Title: VITISV_030014 – 3-oxoacyl-[acyl-carrier-protein] synthase, Vitis vinifera

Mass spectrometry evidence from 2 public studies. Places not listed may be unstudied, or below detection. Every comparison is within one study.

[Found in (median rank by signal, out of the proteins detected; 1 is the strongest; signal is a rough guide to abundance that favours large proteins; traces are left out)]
leaf (Vitis vinifera with Grapevine red blotch virus)  no. 310 of 3000 (1 study)
leaf  no. 340 of 2900 (1 study)
young leaf  no. 350 of 2400 (1 study)
young leaf (Vitis vinifera with Grapevine red blotch virus)  no. 370 of 2400 (1 study)
leaf petiole (Vitis vinifera with Grapevine red blotch virus)  no. 600 of 4000 (1 study)
leaf petiole  no. 670 of 3900 (1 study)
berry skin  no. 640 of 940 (1 study)